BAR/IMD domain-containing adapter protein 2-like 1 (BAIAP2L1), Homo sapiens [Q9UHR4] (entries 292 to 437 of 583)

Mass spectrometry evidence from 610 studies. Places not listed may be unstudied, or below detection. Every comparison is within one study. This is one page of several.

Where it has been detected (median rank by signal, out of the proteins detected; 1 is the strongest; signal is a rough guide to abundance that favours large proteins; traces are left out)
- ERα-CALUX cells [no. 3200 of 4700 (1 study)]
- osteoblasts [no. 3900 of 7100 (1 study)]
- MIA PaCa-2 cells [no. 3800 of 6500 (4 studies, 2200 to 4300)]
- WM239A cells [no. 4000 of 7200 (1 study)]
- hepatocytes [no. 3400 of 5200 (1 study)]
- DKFZ-BT66 cells [no. 3600 of 5700 (1 study)]
- SaOS-2 cells [no. 4000 of 7000 (1 study)]
- melanoma [no. 4100 of 7400 (2 studies, 3200 to 5000)]
- KURAMOCHI cells [no. 3400 of 5100 (1 study)]
- BT-549 cells [no. 4000 of 7000 (1 study)]
- NCI-H660 cells [no. 4700 of 9500 (1 study)]
- H4 cells [no. 3500 of 5100 (1 study)]
- A2780 cells [no. 4200 of 7300 (3 studies, 3200 to 5000)]
- sperm [no. 4100 of 6800 (2 studies, 2800 to 5300)]
- SK-MEL-147 cells [no. 4400 of 8000 (1 study)]
- MelJuSo cells [no. 4100 of 6700 (1 study)]
- HMy2.C1R cells [no. 4500 of 7700 (1 study)]
- iPSC-derived retinal pigment epithelium [no. 4500 of 7600 (1 study)]
- BLM cells [no. 4600 of 7700 (1 study)]
- head and neck squamous cell carcinoma tumor [no. 5100 of 9200 (1 study)]
- MD55A3 cells [no. 4700 of 7700 (1 study)]
- foreskin fibroblasts [no. 4600 of 7200 (1 study)]
- cholangiocytes [no. 4700 of 7500 (1 study)]
- pancreatic neuroendocrine neoplasm [no. 4700 of 7000 (1 study)]
- pericytes [no. 4500 of 6500 (1 study)]
- TIG-3 cells [no. 4600 of 6700 (1 study)]
- hESC-derived organoids [no. 5000 of 7200 (1 study)]
- IMR-90 cells [no. 5400 of 8100 (1 study)]
- TT cells [no. 5500 of 8100 (1 study)]
- lymphoma cell lines [no. 6000 of 9100 (1 study)]

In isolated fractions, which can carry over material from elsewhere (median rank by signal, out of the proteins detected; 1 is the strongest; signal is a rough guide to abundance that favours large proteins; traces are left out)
- PANC-1 cells, extracellular vesicles [no. 150 of 2500 (1 study)]
- nasal epithelial cells, mucus [no. 230 of 4000 (1 study)]
- bronchial epithelial cells, mucus [no. 270 of 4000 (1 study)]
- seminal plasma, extracellular vesicles [no. 260 of 2200 (1 study)]
- amniotic fluid, extracellular vesicles [no. 320 of 3400 (3 studies, 270 to 530)]
- A549 cells, early endosomes (Homo sapiens with Influenza A virus) [no. 500 of 7400 (1 study)]
- COLO 205 cells, extracellular vesicles [no. 330 of 2100 (1 study)]
- Huh7 cells, nucleus [no. 620 of 4200 (1 study)]
- HEK293T cells, gel filtration complex fractions [no. 380 of 1500 (1 study)]
- K562 cells, mitochondria insoluble fraction [no. 500 of 2700 (1 study)]
- glioblastoma cells, mitochondria-associated membranes [no. 880 of 7500 (1 study)]
- HEK293T cells, extracellular vesicles [no. 660 of 4200 (1 study)]
- HBEC34-KT cells, culture medium [no. 820 of 5000 (1 study)]
- HCT116 cells, membranes [no. 810 of 3800 (1 study)]
- PANC-1 cells, culture medium [no. 710 of 2800 (1 study)]
- A549 cells, late endosomes (Homo sapiens with Influenza A virus) [no. 1200 of 7200 (1 study)]
- HT-29 cells, extracellular vesicles [no. 680 of 2300 (1 study)]
- virions (Zaire ebolavirus with Homo sapiens) [no. 870 of 3300 (1 study)]
- pancreatic cancer cell lines, cell surface [no. 900 of 3600 (1 study)]
- LAPC-4 cells, extracellular vesicles [no. 1100 of 5600 (1 study)]
- LS1034 cells, culture medium [no. 1200 of 5700 (1 study)]
- Huh7 cells, cytoplasm [no. 1200 of 5700 (1 study)]
- HEK293 cells, mitochondria [no. 1600 of 5600 (2 studies, 1100 to 2000)]

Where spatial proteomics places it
- plasma membrane (UniProt gives cytoplasm and cytoskeleton) [U2OS cells, HEK293 cells, CFBE41o- cells]
- cytoplasm [MRC-5 cells]

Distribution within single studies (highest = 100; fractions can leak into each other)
- esophagus cancer cell lines 100, pancreas cancer cell lines 85, upper aerodigestive tract cancer cell lines 77, endometrium cancer cell lines 76, down to haematopoietic and lymphoid cancer cell lines 11
- ABC-1 cells 100, RERF-LC-KJ cells 73, PC-3 cells 19
- HCC1569 cells 100, HCC70 cells 97, HCC1954 cells 85, SK-BR-3 cells 84, down to LCC2 cells 40
- BT-20 cells 100, SUM149PT cells 63, HCC1419 cells 60, MDA-MB-157 cells 60, down to CAL-51 cells 39
- induced pluripotent stem cells 100, embryoid bodies 60, foreskin fibroblasts 22
- HT-29 cells 100, RKO cells 51, induced pluripotent stem cells 40
- embryoid bodies 100, embryonic stem cells 89, foreskin fibroblasts 56
- SD-1 cells 100, SKM-1 cells 22
- G-361 cells 100, SH-4 cells 80, SK-MEL-3 cells 59, SK-MEL-1 cells 57, down to RPMI-7951 cells 27
- NALL-1 cells 100, COG-LL-356h cells 74, KOPN-8 cells 61, CCRF-SB cells 60, down to COG-LL-394h cells 1
- SU.86.86 cells 100, KYSE-270 cells 62, COR-L24 cells 47, TT cells 6
- MKN cells 100, NUGC cells 59
- CAL-33 cells 100, HEK293T cells 38, Jurkat cells 17, SK-N-AS cells 8
- HCT116 cells 100, U2OS cells 81, HEK293T cells 60, RPE1 cells 26
- Hep3B cells 100, Huh7 cells 88, HuH-1 cells 79, PLC/PRF/5 cells 78, down to SNU-387 cells 18
- NCI-H2030 cells 100, A431 cells 51, NCI-H1975 cells 44, LPS141 cells 35, down to BLM cells 10
- AsPC-1 cells 100, HPAC cells 45, PANC-1 cells 36, Panc 10.05 cells 21, down to MIA PaCa-2 cells 3
- A549 cells 100, HEK293 cells 97, MCF7 cells 63, K562 cells 38, down to Jurkat cells 2
- Hep3B cells 100, Huh7 cells 88, HuH-1 cells 79, PLC/PRF/5 cells 78, down to PH5CH-LTm cells 6
- NCI-H1975 cells culture medium 100, NCI-H23 cells culture medium 44, NCI-H1437 cells culture medium 35
- JHOC-5 cells 100, CaOV3 cells 99, NIH:OVCAR-3 cells 84, OVSAHO cells 64, down to SK-OV-3 cells 24
- K562 cells 100, MOLM-16 cells 33, NOMO-1 cells 26
- fractions of HEK293T cells: whole 100, microsomes 68, REEP5-positive ER membrane vesicles 46
- fractions of HEK293T cells: whole 100, microsomes 90, SEC61b-positive ER membrane vesicles 55

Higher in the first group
- human ASC/TERT1 adipose-derived mesenchymal stem cells carrying an empty vector; osteogenic induction for 14 days vs growth medium (day 0), mock control cells: 2.4x (n=3)
- primary B cells isolated from human peripheral blood and cultured; EBV infection (7 days) vs uninfected: 2.1x (n=3)
- primary B cells isolated from human peripheral blood and cultured; EBV infection (14 days) vs uninfected: 2.6x (n=3)
- primary B cells isolated from human peripheral blood and cultured; EBV infection (28 days) vs uninfected: 4x (n=3)
- surgically resected breast tissue from patients with triple-negative breast cancer; triple-negative breast tumor vs matched adjacent non-tumor tissue: 2.2x (n=9)
- human Calu-3 cells; SARS-CoV-2 infection (24 h) vs mock: 1.4x (n=3)
- colon tissue from colorectal cancer patients; colorectal cancer tumor vs adjacent normal tissue: 1.6x (n=45)
- differentiated epithelial cells of human colon organoids grown in vitro vs stem cells of human colon organoids grown in vitro; differentiated cells vs stem cells: 1.6x (n=3)
- adipocytes differentiated in culture from stromal vascular fraction cells of human subcutaneous adipose tissue; rosiglitazone vs solvent control: 5.7x (n=7)
- esophageal biopsies from humans; Barrett's esophagus vs normal esophagus: 2.2x (n=5)
- human HCT116 colorectal cancer cells; BRG1 knockout after 8 months vs early time point: 1.6x (n=2)
- human Flp-In T-REx HEK293 cells inducibly expressing V5-FLAG-tagged GCase or empty vector; E326K GCase overexpression vs empty vector: 1.5x (n=2)
- human Flp-In T-REx HEK293 cells inducibly expressing V5-FLAG-tagged GCase or empty vector; L444P GCase overexpression vs empty vector: 1.3x (n=2)
- extracellular vesicles from human HEK-293T cells; TSPAN2 overexpression vs CD63 overexpression: 2x (n=3)
- extracellular vesicles from human HEK-293T cells; TSPAN3 overexpression vs CD63 overexpression: 1.5x (n=3)
- human HFF-1 foreskin fibroblasts; HCMV infection (72 h) vs mock, in wild-type cells: 1.7x (n=4)
- NP-40-insoluble fraction of human IMR90 lung fibroblasts; replicative senescent vs proliferative: 2.5x (n=4)
- NP-40-insoluble fraction of human IMR90 lung fibroblasts; replicative senescent vs proliferative, both ATP-supplemented: 2.4x (n=4)
- NP-40-soluble fraction of human IMR90 lung fibroblasts; replicative senescent vs proliferative: 2.3x (n=4)
- NP-40-soluble fraction of human IMR90 lung fibroblasts; replicative senescent vs proliferative, both ATP-supplemented: 1.8x (n=4)
- total lysate of human IMR90 lung fibroblasts; replicative senescent vs proliferative: 2.6x (n=4)
- human IMR90 lung fibroblasts; replicative senescent vs proliferative cells: 2.3x (n=4)
- human IMR90 lung fibroblasts; replicative senescence vs proliferative cells: 2.7x (n=4)
- human IMR90 lung fibroblasts; replicative senescence vs proliferative: 2.4x (n=4)
- human IMR90 lung fibroblasts; replicative senescence vs proliferative, both treated with 8 uM Bortezomib for 4 h: 2.4x (n=4)
- induced hepatocytes differentiated from human iPSCs in culture vs human induced pluripotent stem cells; induced hepatocytes vs iPSCs, both control: 1.8x (n=5)
- H9 human embryonic stem cells differentiating into induced neurons by NGN2 induction; day 1 vs day 0 of neuronal differentiation: 1.7x (n=2)
- human NGN3-inducible iPSC-derived neurons (NGN3m line) differentiated in culture; day 1 vs day 0 of doxycycline-induced NGN3 differentiation: 3.1x (n=3)
- human Ff-I01 iPSCs differentiated into hepatocyte-like cells in 2D culture; day 11 of differentiation vs day 0 iPSCs: 1.8x (n=3)
- human Ff-I01 iPSCs differentiated into hepatocyte-like cells in 2D culture; day 13 of differentiation vs day 0 iPSCs: 1.9x (n=3)
- human Ff-I01 iPSCs differentiated into hepatocyte-like cells in 2D culture; day 17 of differentiation vs day 0 iPSCs: 3.8x (n=2)
- human Ff-I01 iPSCs differentiated into hepatocyte-like cells in 2D culture; day 21 of differentiation vs day 0 iPSCs: 3.4x (n=3)
- human jejunal enteroids derived from adult stem cells; basal-out suspension culture vs Matrigel culture, both in differentiation medium for 6 days: 1.8x (n=4)
- human JMSU1 bladder cancer cells; erdafitinib-resistant vs parental: 1.8x (n=3)
- lysosomes isolated by Lyso-IP from human K562 CRISPRi cells (total lysosomal extract); MYLIP knockdown vs non-targeting control: 1.4x (n=3)
- liver tissue from patients with hepatocellular carcinoma; hepatocellular carcinoma tumor vs adjacent non-tumor tissue: 3.4x (n=124)
- human LNCaP cells grown in charcoal-stripped serum medium; 10 nM R1881 vs ethanol vehicle: 2.1x (n=3)
- lung tissue of non-small cell lung cancer patients; lung tumor vs normal tumor-adjacent tissue: 1.6x (n=25)
- human MCF-7 breast cancer cells; FGF2 (24 h) vs control: 73x (n=3)
- human MCF-7 breast cancer cells; FGF4 (24 h) vs control: 76x (n=3)
- human MDA-MB-231 triple-negative breast cancer cells; radioresistant vs parental (radiosensitive): 4.7x (n=3)
- human OCI-Ly18 diffuse large B cell lymphoma cells; DOT1L inhibitor plus EZH2 inhibitor vs DMSO: 2.2x (n=4)
- pancreatic cells differentiated in vitro from human embryonic stem cell line HUES8; day 59 duct-like organoids vs day 13 pancreatic progenitors: 1.6x (n=3)
- human PaTu-8902 pancreatic cancer cells; 5 uM brequinar (7 days) vs DMSO: 1.3x (n=3)
- human PC-3 prostate cancer cells; long-term zinc treatment vs untreated: 2.2x (n=3)
- laser-microdissected cells from formalin-fixed prostate tissue of a patient with signet ring cell carcinoma; signet ring carcinoma cells vs non-cancerous epithelial cells: 3.3x (n=3)
- human induced pluripotent stem cell-derived retinal pigment epithelium monolayers; 48 h after enzymatic dissociation vs undissociated monolayer: 1.7x (n=3)
- human RKO colon carcinoma cells; vemurafenib-resistant vs vemurafenib-sensitive parental cells: 1.6x (n=7)
- in vitro differentiated human SGBS adipocytes; 10 µM TBBPA vs DMSO (4 days): 3.4x (n=4)
- in vitro differentiated human SGBS adipocytes; 10 µM TCBPA vs DMSO (4 days): 2.2x (n=4)
- sputum of people with cystic fibrosis; ELX/TEZ/IVA treatment vs baseline before treatment: 2x (n=23)
- human U251 glioblastoma cells under continuous temozolomide treatment; temozolomide for 21 days vs untreated: 1.5x (n=5)
- human VCaP prostate cancer cells after 2 days in hormone-deprived medium; 1 nM R1881 for 28 h vs DMSO: 1.5x (n=3)
- human WERI-RB1 retinoblastoma cells; etoposide-resistant WERI-ETOR vs parental WERI-RB1: 1.9x (n=5)
- human WI-38 fibroblast cells; aging vs control: 1.7x

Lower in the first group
- human A375 melanoma cells; vemurafenib (24 h) vs untreated: 1.6x (n=3)
- extracellular vesicles isolated from human amniotic fluid; term vs second trimester gestation: 5.5x (n=6)
- human BT-549 breast cancer cells vs human MCF-10A breast epithelial cells; BT-549 triple-negative breast cancer cells vs non-tumorigenic MCF-10A cells: 2.6x (n=9)
- 10-week cortical organoids differentiated from human induced pluripotent stem cells vs human induced pluripotent stem cells (UCLiOO017-A-1 line); cortical organoids (IDMA medium) vs undifferentiated iPSCs: quantified only in iPSC (n=3)
- embryoid bodies differentiated from human hi12 iPSCs vs human hi12 induced pluripotent stem cells; embryoid bodies vs iPSCs: 1.7x (n=3)
- embryoid bodies differentiated from human H9 embryonic stem cells vs human H9 embryonic stem cells; embryoid body differentiation vs undifferentiated stem cells: 1.4x (n=3)
- AIFM1 complex size-exclusion fractions (100-200 kDa) of lysates from human HEK293T cells; AIFM1 knockout vs wild type: 1.6x (n=4)
- human HEK293T cells; cysteine-free medium vs complete medium (24 h): 1.5x (n=4)
- human HT-1080 fibrosarcoma cells; RSL3 vs vehicle (DMSO): 1.3x (n=3)
- human hiPSC-derived Ngn2-induced neurons vs human hiPSCs; Ngn2-induced neurons (18 days) vs hiPSCs: 95x (n=2)
- H9 human embryonic stem cells differentiating into induced neurons by NGN2 induction; day 4 vs day 0 of neuronal differentiation: 5x (n=2)
- H9 human embryonic stem cells differentiating into induced neurons by NGN2 induction; day 6 vs day 0 of neuronal differentiation: 14x (n=2)